Title: Drosophila melanogaster Dmel\CG5335, Galectin

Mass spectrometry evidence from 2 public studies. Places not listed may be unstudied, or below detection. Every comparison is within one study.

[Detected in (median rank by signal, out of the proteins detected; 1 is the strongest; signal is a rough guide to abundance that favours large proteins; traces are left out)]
  larva — #1700 of 5000 (1 study)
  prepupa — #4000 of 6900 (1 study)

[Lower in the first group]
  P. entomophila infection (16 h) vs uninfected, in dissected guts of adult female Drosophila melanogaster: 1.7-fold (n=5)